== Pzp Pregnancy zone protein in Mus musculus [Q61838] (entries 1 to 159 of 318) ==

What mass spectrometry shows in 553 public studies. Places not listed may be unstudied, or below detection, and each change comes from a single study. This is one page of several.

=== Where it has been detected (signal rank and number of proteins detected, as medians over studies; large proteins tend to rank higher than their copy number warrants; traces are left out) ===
synovial fluid; rank 4 of 2000 (1 study)
afferent mesenteric lymph; rank 3 of 330 (1 study)
ascites; rank 8 of 1500 (2 studies, 7 to 8)
blood plasma; rank 4 of 450 (20 studies, middle half 3 to 7)
blood serum; rank 4 of 350 (7 studies, 2 to 7)
efferent mesenteric lymph; rank 4 of 350 (1 study)
subcutaneous white adipose tissue; rank 39 of 6100 (3 studies, 36 to 77)
peritoneal fluid; rank 8 of 160 (1 study)
epididymal white adipose tissue; rank 45 of 4800 (5 studies, 35 to 820)
blood plasma (Mus musculus with Candida albicans); rank 14 of 450 (1 study)
blood myeloid cells; rank 64 of 6000 (1 study)
gonadal white adipose tissue; rank 29 of 1000 (1 study)
urinary catheter (Mus musculus with Enterococcus faecalis); rank 12 of 140 (1 study)
cerebrospinal fluid; rank 34 of 900 (8 studies, middle half 28 to 50)
neuroblastoma tumor; rank 120 of 8200 (2 studies)
aortic arch; rank 55 of 1700 (3 studies, 29 to 1000)
gonadal adipose tissue; rank 110 of 6400 (1 study)
cecal submucosal edema; rank 70 of 2100 (1 study)
adipose tissue; rank 130 of 6500 (1 study)
abscess interface (Mus musculus with Staphylococcus aureus); rank 74 of 2200 (1 study)
subcutaneous adipose tissue; rank 130 of 6200 (2 studies, 88 to 180)
lung; rank 130 of 5400 (20 studies, middle half 84 to 410)
mammary xenograft tumor (Homo sapiens with Mus musculus); rank 160 of 8100 (1 study)
urine; rank 38 of 420 (7 studies, 17 to 370)
brain interstitial fluid; rank 42 of 510 (1 study)
diaphragm; rank 150 of 6100 (1 study)
visceral adipose tissue; rank 160 of 6300 (2 studies, 150 to 170)
bronchoalveolar lavage fluid; rank 54 of 690 (4 studies, 21 to 110)
aorta; rank 130 of 3600 (5 studies, 47 to 1600)
amniotic fluid; rank 53 of 530 (1 study)
right atrium; rank 170 of 5500 (2 studies, 23 to 320)
oral lavage; rank 35 of 200 (1 study)
submandibular gland; rank 150 of 3900 (1 study)
sublingual gland; rank 160 of 3900 (1 study)
alveolar macrophages; rank 160 of 4000 (1 study)
left atrium; rank 190 of 5300 (2 studies, 31 to 350)
spleen; rank 230 of 7500 (9 studies, middle half 110 to 500)
rectus femoris muscle; rank 140 of 2700 (1 study)
carotid artery; rank 48 of 300 (1 study)
kidney (Mus musculus with Mouse kidney parvovirus); rank 130 of 2100 (1 study)
pancreatic ductal adenocarcinoma xenograft (Homo sapiens with Mus musculus); rank 150 of 2800 (1 study)
small mesenteric artery; rank 97 of 1100 (1 study)
brown adipose tissue; rank 190 of 3800 (12 studies, middle half 85 to 260)
kidney abscess (Mus musculus with Staphylococcus aureus); rank 140 of 2100 (1 study)
hippocampal slice culture; rank 130 of 1800 (1 study)
heart infarct border zone; rank 170 of 2900 (1 study)
tendon; rank 190 of 3000 (2 studies, 180 to 190)
cochlea; rank 130 of 1300 (1 study)
thoracic aorta; rank 240 of 4400 (2 studies, 140 to 340)
kidney; rank 260 of 4800 (28 studies, middle half 160 to 620)
heart left ventricle; rank 190 of 2500 (8 studies, middle half 160 to 250)
skin; rank 200 of 2600 (4 studies, 85 to 980)
middle cerebral artery; rank 130 of 1100 (1 study)
back skin; rank 240 of 3600 (1 study)
heart; rank 230 of 3300 (39 studies, middle half 130 to 330)
ear dermis; rank 180 of 2000 (1 study)
left ventricle; rank 280 of 4600 (7 studies, 80 to 3000)
circle of Willis; rank 260 of 4000 (1 study)
seminal vesicle; rank 100 of 560 (1 study)
sciatic nerve; rank 310 of 5500 (6 studies, 93 to 470)
liver; rank 290 of 4300 (99 studies, middle half 160 to 460)
flexor digitorum brevis muscle; rank 190 of 1700 (1 study)
saliva; rank 240 of 2700 (1 study)
cecal contents (microbial community with Mus musculus); rank 200 of 1800 (1 study)
calvaria; rank 340 of 4600 (1 study)
cecum; rank 340 of 4200 (1 study)
lung tumor; rank 400 of 5500 (1 study)
muscle; rank 260 of 2200 (2 studies, 230 to 280)
soleus muscle; rank 340 of 3500 (8 studies, middle half 200 to 400)
right ventricle; rank 410 of 4800 (4 studies, 140 to 3200)
extensor digitorum longus muscle; rank 350 of 3400 (2 studies, 230 to 470)
skeletal muscle; rank 350 of 3200 (16 studies, middle half 230 to 560)
olfactory bulb; rank 360 of 3200 (2 studies)
ovary; rank 550 of 6900 (2 studies, 95 to 1000)
kidney cortex; rank 280 of 1700 (2 studies, 50 to 510)
paw skin; rank 600 of 6900 (2 studies, 530 to 660)
spinal cord; rank 420 of 3300 (5 studies, 320 to 500)
small intestine; rank 520 of 5200 (3 studies, 420 to 640)
cardiomyocytes; rank 550 of 5500 (1 study)
pancreas; rank 620 of 7000 (3 studies, 160 to 750)
ileum (Mus musculus with Schistosoma mansoni); rank 240 of 1100 (1 study)
thymus; rank 690 of 7900 (2 studies, 580 to 800)
hypothalamus; rank 550 of 5000 (8 studies, middle half 460 to 760)
triceps brachii muscle; rank 370 of 2000 (1 study)
orthotopic ovarian tumor; rank 250 of 930 (1 study)
gastrocnemius muscle; rank 450 of 2700 (7 studies, 280 to 1100)
intestine; rank 680 of 6000 (4 studies, 140 to 1500)
peripheral nerve; rank 480 of 2900 (1 study)
ileum; rank 350 of 1600 (3 studies, 240 to 550)
proximal colon; rank 680 of 5900 (1 study)
hippocampal graft (Homo sapiens with Mus musculus); rank 780 of 7600 (1 study)
muscle-tendon junction; rank 520 of 3400 (1 study)
forepaw; rank 530 of 3500 (1 study)
periodontal ligament; rank 200 of 500 (1 study)
prefrontal cortex; rank 690 of 5600 (4 studies, 410 to 830)
colon (Mus musculus with Citrobacter rodentium); rank 640 of 4700 (1 study)
splenic red pulp macrophages; rank 760 of 6400 (1 study)
distal colon; rank 750 of 6000 (1 study)
femur; rank 590 of 3700 (2 studies, 270 to 900)
large intestine; rank 830 of 7300 (1 study)
colon; rank 580 of 3400 (11 studies, middle half 240 to 740)
bone marrow; rank 660 of 4400 (4 studies, 120 to 1700)
thalamus; rank 930 of 8800 (1 study)
pelvis; rank 780 of 6100 (1 study)
stomach; rank 880 of 7700 (3 studies, 650 to 1400)
fetal liver HSPCs; rank 620 of 3800 (1 study)
medial prefrontal cortex; rank 500 of 2400 (1 study)
hepatocytes; rank 740 of 5300 (4 studies, 250 to 860)
plantaris muscle; rank 180 of 300 (1 study)
dorsal root ganglion; rank 970 of 7900 (3 studies, 590 to 1500)
forearm bone; rank 880 of 6400 (1 study)
tibialis anterior muscle; rank 500 of 1900 (4 studies, 180 to 690)
testis; rank 830 of 5200 (9 studies, middle half 530 to 1100)
primary hepatocytes; rank 850 of 4900 (2 studies, 530 to 1200)
quadriceps muscle; rank 710 of 3100 (3 studies, 400 to 710)
nucleus accumbens; rank 940 of 5400 (1 study)
intestinal epithelial cells; rank 1100 of 7300 (1 study)
cortico-hippocampal neurons; rank 830 of 3800 (1 study)
bloodstream-form parasites (Trypanosoma brucei brucei with Mus musculus); rank 1000 of 5300 (1 study)
brain; rank 1000 of 5400 (31 studies, middle half 610 to 1500)
embryo; rank 1000 of 5700 (1 study)
ventral tegmental area; rank 790 of 3200 (1 study)
jejunum; rank 1100 of 5400 (3 studies, 310 to 1800)
glomerulus; rank 1000 of 5000 (4 studies, 51 to 2400)
prostate; rank 830 of 3100 (2 studies, 780 to 880)
gonadal white adipocytes; rank 1400 of 7600 (1 study)
liver endothelial cells; rank 1000 of 4100 (1 study)
ventral mesencephalon; rank 630 of 1500 (1 study)
midbrain; rank 1200 of 5100 (1 study)
hippocampus; rank 1100 of 4400 (29 studies, middle half 860 to 1600)
kidney glomerulus; rank 1600 of 8800 (1 study)
lung neutrophils; rank 1100 of 4200 (1 study)
cerebral cortex; rank 1200 of 5000 (13 studies, middle half 850 to 1800)
cornea; rank 630 of 1100 (1 study)
cortical thymic epithelial cells; rank 1100 of 2900 (1 study)
cerebellum; rank 1200 of 3500 (10 studies, middle half 460 to 1600)
spinal cord macrophages; rank 1900 of 8400 (1 study)
striatum; rank 1400 of 4700 (5 studies, 1100 to 2000)
cortex; rank 1600 of 5400 (2 studies, 900 to 2300)
colonic mucus; rank 880 of 1500 (1 study)
sperm; rank 1400 of 3800 (2 studies, 1200 to 1600)
aortic root; rank 1100 of 2400 (1 study)
muscle satellite cells; rank 1200 of 2700 (1 study)
cerebral microvessels; rank 1200 of 2300 (1 study)
liver sinusoidal endothelial cells; rank 2000 of 6500 (1 study)
glomeruli; rank 2400 of 9700 (1 study)
posterior presomitic mesoderm; rank 2100 of 7400 (1 study)
frontal cortex; rank 1600 of 4200 (1 study)
intestinal crypts; rank 1500 of 3800 (2 studies, 670 to 2400)
gastric epithelial cells; rank 1700 of 4400 (1 study)
leukemia stem cells; rank 2000 of 6100 (2 studies, 1900 to 2200)
colon epithelial cells; rank 2200 of 7300 (2 studies, 620 to 3900)
brainstem; rank 1600 of 3300 (1 study)
anterior presomitic mesoderm; rank 2400 of 7500 (1 study)
astrocytes; rank 2200 of 6100 (1 study)
somites; rank 2500 of 7500 (1 study)
microglia; rank 2700 of 8500 (2 studies, 2400 to 3100)
dentate gyrus; rank 2000 of 4700 (1 study)
retina; rank 2100 of 4500 (7 studies, 650 to 2900)